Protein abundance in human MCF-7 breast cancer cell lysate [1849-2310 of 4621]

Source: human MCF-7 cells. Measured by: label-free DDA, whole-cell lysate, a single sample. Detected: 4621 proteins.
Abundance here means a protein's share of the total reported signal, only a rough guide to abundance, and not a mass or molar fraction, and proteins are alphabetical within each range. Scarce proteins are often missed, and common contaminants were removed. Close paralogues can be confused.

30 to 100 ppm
Gene,Description
AACS,Acetoacetyl-CoA synthetase
AAGAB,Alpha- and gamma-adaptin-binding protein p34
AAMP,Angio-associated migratory cell protein
ABCD3,ATP-binding cassette sub-family D member 3
ABI1,Abl interactor 1
ACADS,"Short-chain specific acyl-CoA dehydrogenase, mitochondrial"
ACOT9,"Acyl-coenzyme A thioesterase 9, mitochondrial"
ACSF2,"Medium-chain acyl-CoA ligase ACSF2, mitochondrial"
ACSL3,Fatty acid CoA ligase Acsl3
ADISSP,Adipose-secreted signaling protein
ADSL,Adenylosuccinate lyase
AFG3L2,Mitochondrial inner membrane m-AAA protease component AFG3L2
AGMAT,"Guanidino acid hydrolase, mitochondrial"
AIF1L,Allograft inflammatory factor 1-like
AKR1C3,Aldo-keto reductase family 1 member C3
AKT1,RAC-alpha serine/threonine-protein kinase
ALAD,Delta-aminolevulinic acid dehydratase
ANKHD1,Ankyrin repeat and KH domain-containing protein 1
ANXA11,Annexin A11
AP2S1,AP-2 complex subunit sigma
AP3D1,AP-3 complex subunit delta-1
ARFGAP1,ADP-ribosylation factor GTPase-activating protein 1
ARFIP1,Arfaptin-1
ARHGEF16,Rho guanine nucleotide exchange factor 16
ARID1A,AT-rich interactive domain-containing protein 1A
ARMC10,Armadillo repeat-containing protein 10
ASPSCR1,Tether containing UBX domain for GLUT4
ATAD3A,ATPase family AAA domain-containing protein 3A
ATG7,Ubiquitin-like modifier-activating enzyme ATG7
ATL2,Atlastin-2
ATP2B1,Plasma membrane calcium-transporting ATPase 1
ATP5ME,"ATP synthase F(0) complex subunit e, mitochondrial"
ATP5MK,"ATP synthase F(0) complex subunit k, mitochondrial"
ATP6V1F,V-type proton ATPase subunit F
AUP1,Lipid droplet-regulating VLDL assembly factor AUP1
BAG5,BAG family molecular chaperone regulator 5
BCKDHB,"2-oxoisovalerate dehydrogenase subunit beta, mitochondrial"
BCL9L,B-cell CLL/lymphoma 9-like protein
BMS1,Ribosome biogenesis protein BMS1 homolog
BOP1,Ribosome biogenesis protein BOP1
BSG,Basigin
CASP6,Caspase-6
CBSL,Cystathionine beta-synthase-like protein
CC2D1A,Coiled-coil and C2 domain-containing protein 1A
CCNK,Cyclin-K
CCS,Copper chaperone for superoxide dismutase
CD2AP,CD2-associated protein
CDC40,Pre-mRNA-processing factor 17
CDK11B,Cyclin-dependent kinase 11B
CDK9,Cyclin-dependent kinase 9
CELSR2,Cadherin EGF LAG seven-pass G-type receptor 2
CETN2,Centrin-2
CHCHD5,Coiled-coil-helix-coiled-coil-helix domain-containing protein 5
CHMP3,Charged multivesicular body protein 3
CHMP4A,Charged multivesicular body protein 4a
CHORDC1,Cysteine and histidine-rich domain-containing protein 1
CIAPIN1,Anamorsin
CISD2,CDGSH iron-sulfur domain-containing protein 2
CKAP5,Cytoskeleton-associated protein 5
CLIP1,CAP-Gly domain-containing linker protein 1
CLPB,Mitochondrial disaggregase
CLPX,"ATP-dependent clpX-like chaperone, mitochondrial"
CLTA,Clathrin light chain A
CMAS,N-acylneuraminate cytidylyltransferase
CMC1,COX assembly mitochondrial protein homolog
CMTR1,Cap-specific mRNA (nucleoside-2'-O-)-methyltransferase 1
CNBP,CCHC-type zinc finger nucleic acid binding protein
CNOT1,CCR4-NOT transcription complex subunit 1
COIL,Coilin
COL12A1,Collagen alpha-1(XII) chain
COX7C,"Cytochrome c oxidase subunit 7C, mitochondrial"
CREBBP,CREB-binding protein
CRYBG1,Beta/gamma crystallin domain-containing protein 1
CST3,Cystatin-C
CTR9,RNA polymerase-associated protein CTR9 homolog
CTSH,Pro-cathepsin H
CUL2,Cullin-2
CYB5A,Cytochrome b5
DBT,"Lipoamide acyltransferase component of branched-chain alpha-keto acid dehydrogenase complex, mitochondrial"
DCAF1,DDB1- and CUL4-associated factor 1
DCPS,m7GpppX diphosphatase
DCTN4,Dynactin subunit 4
DDB2,DNA damage-binding protein 2
DDI2,Protein DDI1 homolog 2
DDRGK1,DDRGK domain-containing protein 1
DDX24,ATP-dependent RNA helicase DDX24
DDX50,ATP-dependent RNA helicase DDX50
DDX54,ATP-dependent RNA helicase DDX54
DFFA,DNA fragmentation factor subunit alpha
DHCR24,Delta(24)-sterol reductase
DHX29,ATP-dependent RNA helicase DHX29
DHX30,ATP-dependent RNA helicase DHX30
DHX38,Pre-mRNA-splicing factor ATP-dependent RNA helicase PRP16
DHX8,ATP-dependent RNA helicase DHX8
DIP2B,Disco-interacting protein 2 homolog B
DIS3,Exosome complex exonuclease RRP44
DNAJA3,"DnaJ homolog subfamily A member 3, mitochondrial"
DNAJC3,DnaJ homolog subfamily C member 3
DNASE2,Deoxyribonuclease-2-alpha
DNM1L,Dynamin-1-like protein
DNTTIP1,Deoxynucleotidyltransferase terminal-interacting protein 1
DPF2,Zinc finger protein ubi-d4
DRG2,Developmentally-regulated GTP-binding protein 2
DSG2,Desmoglein-2
DYNC1LI1,Cytoplasmic dynein 1 light intermediate chain 1
DYNLT1,Dynein light chain Tctex-type 1
DYNLT3,Dynein light chain Tctex-type 3
ECE1,Endothelin-converting enzyme 1
ECI1,"Enoyl-CoA delta isomerase 1, mitochondrial"
EFHD2,EF-hand domain-containing protein D2
EHMT1,Histone-lysine N-methyltransferase EHMT1
EIF2B1,Translation initiation factor eIF2B subunit alpha
EIF2B4,Translation initiation factor eIF2B subunit delta
EIF4E2,Eukaryotic translation initiation factor 4E type 2
ELAPOR1,Endosome/lysosome-associated apoptosis and autophagy regulator 1
ELP1,Elongator complex protein 1
ELP2,Elongator complex protein 2
EMC2,ER membrane protein complex subunit 2
EMC3,ER membrane protein complex subunit 3
EML2,Echinoderm microtubule-associated protein-like 2
ENY2,Transcription and mRNA export factor ENY2
EPB41L1,Band 4.1-like protein 1
EPN1,Epsin-1
EPS8L2,Epidermal growth factor receptor kinase substrate 8-like protein 2
ERGIC1,Endoplasmic reticulum-Golgi intermediate compartment protein 1
EVPL,Envoplakin
EXOSC1,Exosome complex component CSL4
EXOSC5,Exosome complex component RRP46
FAHD2A,"Oxaloacetate tautomerase FAHD2A, mitochondrial"
FAM120C,Constitutive coactivator of PPAR-gamma-like protein 2
FAM136A,Protein FAM136A
FBP2,"Fructose-1,6-bisphosphatase isozyme 2"
FKBP15,FK506-binding protein 15
FLOT2,Flotillin-2
FYTTD1,UAP56-interacting factor
GALNS,N-acetylgalactosamine-6-sulfatase
GALNT3,Polypeptide N-acetylgalactosaminyltransferase 3
GAPVD1,GTPase-activating protein and VPS9 domain-containing protein 1
GCA,Grancalcin
GCLC,Glutamate--cysteine ligase catalytic subunit
GCN1,Stalled ribosome sensor GCN1
GET4,Golgi to ER traffic protein 4 homolog
GID8,Glucose-induced degradation protein 8 homolog
GIGYF2,GRB10-interacting GYF protein 2
GMPPA,Mannose-1-phosphate guanylyltransferase regulatory subunit alpha
GNA13,Guanine nucleotide-binding protein subunit alpha-13
GNAI3,Guanine nucleotide-binding protein G(i) subunit alpha-3
GNG10,Guanine nucleotide-binding protein G(I)/G(S)/G(O) subunit gamma-10
GNG12,Guanine nucleotide-binding protein G(I)/G(S)/G(O) subunit gamma-12
GNL1,Guanine nucleotide-binding protein-like 1
GNL3,Guanine nucleotide-binding protein-like 3
GOLPH3,Golgi phosphoprotein 3
GRIPAP1,GRIP1-associated protein 1
GRWD1,Glutamate-rich WD repeat-containing protein 1
GSK3A,Glycogen synthase kinase-3 alpha
GTF2F1,General transcription factor IIF subunit 1
GTF2F2,General transcription factor IIF subunit 2
GTF3C1,General transcription factor 3C polypeptide 1
GTF3C2,General transcription factor 3C polypeptide 2
GTF3C5,General transcription factor 3C polypeptide 5
HACL1,2-hydroxyacyl-CoA lyase 1
HAGH,"Hydroxyacylglutathione hydrolase, mitochondrial"
HBS1L,HBS1-like protein
HDDC2,5'-deoxynucleotidase HDDC2
HEATR6,HEAT repeat-containing protein 6
HEXIM1,Protein HEXIM1
HGS,Hepatocyte growth factor-regulated tyrosine kinase substrate
HID1,Protein HID1
HIP1,Huntingtin-interacting protein 1
HMCES,Abasic site processing protein HMCES
HNRNPLL,Heterogeneous nuclear ribonucleoprotein L-like
HSD17B12,Very-long-chain 3-oxoacyl-CoA reductase
HSPA2,Heat shock-related 70 kDa protein 2
HTATIP2,Protein HTATIP2
IFI30,Gamma-interferon-inducible lysosomal thiol reductase
IGF2R,Cation-independent mannose-6-phosphate receptor
INPP4B,Inositol polyphosphate 4-phosphatase type II
INTS3,Integrator complex subunit 3
IRF3,Interferon regulatory factor 3
ISCA2,"Iron-sulfur cluster assembly 2 homolog, mitochondrial"
IST1,IST1 homolog
ITPR3,"Inositol 1,4,5-trisphosphate-gated calcium channel ITPR3"
IWS1,Protein IWS1 homolog
KMT2C,Histone-lysine N-methyltransferase 2C
LAMTOR1,Ragulator complex protein LAMTOR1
LAMTOR3,Ragulator complex protein LAMTOR3
LANCL2,LanC-like protein 2
LARP4,La-related protein 4
LARP4B,La-related protein 4B
LAS1L,Ribosomal biogenesis protein LAS1L
LGALS3BP,Galectin-3-binding protein
LIG1,DNA ligase 1
LIN7C,Protein lin-7 homolog C
LMAN1,Protein ERGIC-53
LNPEP,Leucyl-cystinyl aminopeptidase
LSG1,Large subunit GTPase 1 homolog
LSM1,U6 snRNA-associated Sm-like protein LSm1
LSM14A,Protein LSM14 homolog A
LYPD3,Ly6/PLAUR domain-containing protein 3
MAD2L1,Mitotic spindle assembly checkpoint protein MAD2A
MAGED2,Melanoma-associated antigen D2
MAP2K2,Dual specificity mitogen-activated protein kinase kinase 2
MAPK14,Mitogen-activated protein kinase 14
MAPT,Microtubule-associated protein tau
MARCKSL1,MARCKS-related protein
MBD3,Methyl-CpG-binding domain protein 3
MBOAT7,Membrane-bound acylglycerophosphatidylinositol O-acyltransferase MBOAT7
MDC1,Mediator of DNA damage checkpoint protein 1
MED24,Mediator of RNA polymerase II transcription subunit 24
MFAP1,Microfibrillar-associated protein 1
MGME1,Mitochondrial genome maintenance exonuclease 1
MIPEP,Mitochondrial intermediate peptidase
MLYCD,"Malonyl-CoA decarboxylase, mitochondrial"
MOB4,MOB-like protein phocein
MORF4L1,Mortality factor 4-like protein 1
MRI1,Methylthioribose-1-phosphate isomerase
MRPL11,Large ribosomal subunit protein uL11m
MRPL17,Large ribosomal subunit protein bL17m
MRPL2,Large ribosomal subunit protein uL2m
MRPL20,Large ribosomal subunit protein bL20m
MRPL23,Large ribosomal subunit protein uL23m
MRPL3,Large ribosomal subunit protein uL3m
MRPL43,Large ribosomal subunit protein mL43
MRPL47,Large ribosomal subunit protein uL29m
MRPL50,Large ribosomal subunit protein mL50
MRPL53,Large ribosomal subunit protein mL53
MRPL58,Large ribosomal subunit protein mL62
MRPL9,Large ribosomal subunit protein bL9m
MRPS10,Small ribosomal subunit protein uS10m
MRPS28,Small ribosomal subunit protein bS1m
MRPS5,Small ribosomal subunit protein uS5m
MVB12A,Multivesicular body subunit 12A
MYH10,Myosin-10
NAA25,"N-alpha-acetyltransferase 25, NatB auxiliary subunit"
NAE1,NEDD8-activating enzyme E1 regulatory subunit
NAGA,Alpha-N-acetylgalactosaminidase
NAPRT,Nicotinate phosphoribosyltransferase
NARS2,Asparaginyl-tRNA synthetase
NAT1,Arylamine N-acetyltransferase 1
NBN,Nibrin
NCAPD2,Condensin complex subunit 1
NCAPH,Condensin complex subunit 2
NCOA5,Nuclear receptor coactivator 5
NDUFA2,NADH dehydrogenase [ubiquinone] 1 alpha subcomplex subunit 2
NDUFB10,NADH dehydrogenase [ubiquinone] 1 beta subcomplex subunit 10
NDUFB3,NADH dehydrogenase [ubiquinone] 1 beta subcomplex subunit 3
NDUFB4,NADH dehydrogenase [ubiquinone] 1 beta subcomplex subunit 4
NDUFB6,NADH dehydrogenase [ubiquinone] 1 beta subcomplex subunit 6
NDUFS6,"NADH dehydrogenase [ubiquinone] iron-sulfur protein 6, mitochondrial"
NDUFS8,"NADH dehydrogenase [ubiquinone] iron-sulfur protein 8, mitochondrial"
NHLRC2,NHL repeat-containing protein 2
NKRF,NF-kappa-B-repressing factor
NOL3,Nucleolar protein 3
NOL9,Polynucleotide 5'-hydroxyl-kinase NOL9
NOP16,Nucleolar protein 16
NOP9,Nucleolar protein 9
NPC2,NPC intracellular cholesterol transporter 2
NT5DC2,5'-nucleotidase domain-containing protein 2
NUBP1,Cytosolic Fe-S cluster assembly factor NUBP1
NUDCD2,NudC domain-containing protein 2
NUDT1,Oxidized purine nucleoside triphosphate hydrolase
NUDT2,Bis(5'-nucleosyl)-tetraphosphatase [asymmetrical]
NUDT9,"ADP-ribose pyrophosphatase, mitochondrial"
NUP210,Nuclear pore membrane glycoprotein 210
NUP85,Nuclear pore complex protein Nup85
NUP93,Nuclear pore complex protein Nup93
NUP98,Nuclear pore complex protein Nup98-Nup96
OSBPL8,Oxysterol-binding protein-related protein 8
OSBPL9,Oxysterol-binding protein-related protein 9
OSTF1,Osteoclast-stimulating factor 1
OVCA2,Esterase OVCA2
OXSM,"3-oxoacyl-[acyl-carrier-protein] synthase, mitochondrial"
P4HA2,Prolyl 4-hydroxylase subunit alpha-2
PAK4,Serine/threonine-protein kinase PAK 4
PAPOLA,Poly(A) polymerase alpha
PBK,Lymphokine-activated killer T-cell-originated protein kinase
PBRM1,Protein polybromo-1
PCCB,"Propionyl-CoA carboxylase beta chain, mitochondrial"
PCID2,PCI domain-containing protein 2
PCP4,Calmodulin regulator protein PCP4
PDCD10,Programmed cell death protein 10
PDCD11,Protein RRP5 homolog
PDCD6,Programmed cell death protein 6
PDE12,"2',5'-phosphodiesterase 12"
PDHX,"Pyruvate dehydrogenase protein X component, mitochondrial"
PDK3,"[Pyruvate dehydrogenase (acetyl-transferring)] kinase isozyme 3, mitochondrial"
PDLIM5,PDZ and LIM domain protein 5
PDPR,"Pyruvate dehydrogenase phosphatase regulatory subunit, mitochondrial"
PDS5A,Sister chromatid cohesion protein PDS5 homolog A
PFKM,"ATP-dependent 6-phosphofructokinase, muscle type"
PFN2,Profilin-2
PGAM5,"Serine/threonine-protein phosphatase PGAM5, mitochondrial"
PGRMC2,Membrane-associated progesterone receptor component 2
PHC3,Polyhomeotic-like protein 3
PHF5A,PHD finger-like domain-containing protein 5A
PHF6,PHD finger protein 6
PLBD2,Putative phospholipase B-like 2
PLD3,5'-3' exonuclease PLD3
PLEKHF2,Pleckstrin homology domain-containing family F member 2
PLOD1,"Procollagen-lysine,2-oxoglutarate 5-dioxygenase 1"
POGLUT3,Protein O-glucosyltransferase 3
POGZ,Pogo transposable element with ZNF domain
POLD1,DNA polymerase delta catalytic subunit
POLD2,DNA polymerase delta subunit 2
POLR2G,DNA-directed RNA polymerase II subunit RPB7
PPAN,Suppressor of SWI4 1 homolog
PPAT,Amidophosphoribosyltransferase
PPIL3,Peptidyl-prolyl cis-trans isomerase-like 3
PPM1A,Protein phosphatase 1A
PPP1R3D,Protein phosphatase 1 regulatory subunit 3D
PPP1R8,Nuclear inhibitor of protein phosphatase 1
PPWD1,Peptidylprolyl isomerase domain and WD repeat-containing protein 1
PQBP1,Polyglutamine-binding protein 1
PRCC,Proline-rich protein PRCC
PRCP,Lysosomal Pro-X carboxypeptidase
PREB,Guanine nucleotide-exchange factor SEC12
PRIM1,DNA primase small subunit
PRIM2,DNA primase large subunit
PRKAA1,5'-AMP-activated protein kinase catalytic subunit alpha-1
PRKCD,Protein kinase C delta type
PRKRA,Interferon-inducible double-stranded RNA-dependent protein kinase activator A
PRPF38A,Pre-mRNA-splicing factor 38A
PRPS1,Ribose-phosphate pyrophosphokinase 1
PRRC2C,Protein PRRC2C
PSIP1,PC4 and SFRS1-interacting protein
PSPH,Phosphoserine phosphatase
PTPN6,Tyrosine-protein phosphatase non-receptor type 6
PTPRK,Receptor-type tyrosine-protein phosphatase kappa
PURB,Transcriptional regulator protein Pur-beta
PWP1,Periodic tryptophan protein 1 homolog
PYCR3,Pyrroline-5-carboxylate reductase 3
PYGL,"Glycogen phosphorylase, liver form"
QNG1,Queuosine 5'-phosphate N-glycosylase/hydrolase
QSOX2,Sulfhydryl oxidase 2
QTRT1,Queuine tRNA-ribosyltransferase catalytic subunit 1
QTRT2,Queuine tRNA-ribosyltransferase accessory subunit 2
RABGGTA,Geranylgeranyl transferase type-2 subunit alpha
RABL6,Rab-like protein 6
RANBP3,Ran-binding protein 3
RAP1GDS1,Rap1 GTPase-GDP dissociation stimulator 1
RAP2A,Ras-related protein Rap-2a
RAP2C,Ras-related protein Rap-2c
RBM28,RNA-binding protein 28
RBPMS,RNA-binding protein with multiple splicing
RCL1,RNA 3'-terminal phosphate cyclase-like protein
RELA,Transcription factor p65
RHOT2,Mitochondrial Rho GTPase 2
RIF1,Telomere-associated protein RIF1
RMDN3,Regulator of microtubule dynamics protein 3
RMND1,Required for meiotic nuclear division protein 1 homolog
RNF20,E3 ubiquitin-protein ligase BRE1A
RPAP3,RNA polymerase II-associated protein 3
RPL36A,Large ribosomal subunit protein eL42
RPP40,Ribonuclease P protein subunit p40
RRP1,Ribosomal RNA processing protein 1 homolog A
RRP12,RRP12-like protein
RSU1,Ras suppressor protein 1
RTF2,Replication termination factor 2
RTN3,Reticulon-3
RXRA,Retinoic acid receptor RXR-alpha
SAR1B,Small COPII coat GTPase SAR1B
SCAF11,Protein SCAF11
SCAMP2,Secretory carrier-associated membrane protein 2
SCARB2,Lysosome membrane protein 2
SDSL,Serine dehydratase-like
SEC23IP,SEC23-interacting protein
SEC24A,Protein transport protein Sec24A
SEC24D,Protein transport protein Sec24D
SEC63,Translocation protein SEC63 homolog
SEH1L,Nucleoporin SEH1
SEL1L,Protein sel-1 homolog 1
SEMA4C,Semaphorin-4C
SEPHS2,"Selenide, water dikinase 2"
SERPINB1,Leukocyte elastase inhibitor
SEZ6L2,Seizure 6-like protein 2
SIL1,Nucleotide exchange factor SIL1
SLC12A2,Solute carrier family 12 member 2
SLC27A3,Long-chain fatty acid transport protein 3
SMNDC1,Survival of motor neuron-related-splicing factor 30
SNX3,Sorting nexin-3
SPAG9,C-Jun-amino-terminal kinase-interacting protein 4
SPCS3,Signal peptidase complex subunit 3
SPOUT1,28S rRNA (uridine-N(3))-methyltransferase
SPRYD4,SPRY domain-containing protein 4
SPTLC2,Serine palmitoyltransferase 2
SQOR,"Sulfide:quinone oxidoreductase, mitochondrial"
SQSTM1,Sequestosome-1
SREK1,Splicing regulatory glutamine/lysine-rich protein 1
SRPK1,SRSF protein kinase 1
SRPRA,Signal recognition particle receptor subunit alpha
STRN,Striatin
STRN3,Striatin-3
STX16,Syntaxin-16
STX6,Syntaxin-6
STX7,Syntaxin-7
SYNE2,Nesprin-2
SYTL2,Synaptotagmin-like protein 2
TACSTD2,Tumor-associated calcium signal transducer 2
TBCC,Tubulin-specific chaperone C
TBCE,Tubulin-specific chaperone E
TCEAL4,Transcription elongation factor A protein-like 4
TDRKH,Tudor and KH domain-containing protein
TERF2IP,Telomeric repeat-binding factor 2-interacting protein 1
TFF1,Trefoil factor 1
THNSL1,Threonine synthase-like 1
THOC7,THO complex subunit 7
THOP1,Thimet oligopeptidase
THUMPD3,tRNA (guanine(6)-N(2))-methyltransferase THUMP3
TIGAR,"Fructose-2,6-bisphosphatase TIGAR"
TIMM13,Mitochondrial import inner membrane translocase subunit Tim13
TIMM9,Mitochondrial import inner membrane translocase subunit Tim9
TJP2,Tight junction protein 2
TLE3,Transducin-like enhancer protein 3
TM9SF1,Transmembrane 9 superfamily member 1
TMED3,Transmembrane emp24 domain-containing protein 3
TMED4,Transmembrane emp24 domain-containing protein 4
TMEM43,Transmembrane protein 43
TOLLIP,Toll-interacting protein
TOM1,Target of Myb1 membrane trafficking protein
TOMM20,Mitochondrial import receptor subunit TOM20 homolog
TOMM34,Mitochondrial import receptor subunit TOM34
TOP2B,DNA topoisomerase 2-beta
TPX2,Targeting protein for Xklp2
TRAF2,TNF receptor-associated factor 2
TRAPPC4,Trafficking protein particle complex subunit 4
TRIM24,Transcription intermediary factor 1-alpha
TRIP6,Thyroid receptor-interacting protein 6
TRRAP,Transformation/transcription domain-associated protein
TSTD1,Thiosulfate:glutathione sulfurtransferase
TWF2,Twinfilin-2
TXNL4A,Thioredoxin-like protein 4A
TXNRD2,"Thioredoxin reductase 2, mitochondrial"
UBA3,NEDD8-activating enzyme E1 catalytic subunit
UBE2O,(E3-independent) E2 ubiquitin-conjugating enzyme
UBE3A,Ubiquitin-protein ligase E3A
UBR5,E3 ubiquitin-protein ligase UBR5
UBXN7,UBX domain-containing protein 7
UHRF1,E3 ubiquitin-protein ligase UHRF1
UQCRFS1,"Cytochrome b-c1 complex subunit Rieske, mitochondrial"
UQCRH,"Cytochrome b-c1 complex subunit 6, mitochondrial"
URM1,Ubiquitin-related modifier 1
UROD,Uroporphyrinogen decarboxylase
USP9X,Ubiquitin carboxyl-terminal hydrolase 9X
VRK1,Serine/threonine-protein kinase VRK1
WASHC2A,WASH complex subunit 2A
WASHC4,WASH complex subunit 4
WASL,Actin nucleation-promoting factor WASL
WDFY1,WD repeat and FYVE domain-containing protein 1
WDR18,WD repeat-containing protein 18
WDR33,pre-mRNA 3' end processing protein WDR33
WTAP,Pre-mRNA-splicing regulator WTAP
XAB2,Pre-mRNA-splicing factor SYF1
XPO7,Exportin-7
YBX2,Y-box-binding protein 2
YES1,Tyrosine-protein kinase Yes
YIPF3,Protein YIPF3
YTHDC1,YTH domain-containing protein 1
YTHDF1,YTH domain-containing family protein 1
ZC3H18,Zinc finger CCCH domain-containing protein 18
ZC3H4,Zinc finger CCCH domain-containing protein 4
ZMPSTE24,CAAX prenyl protease 1 homolog
ZPR1,Zinc finger protein ZPR1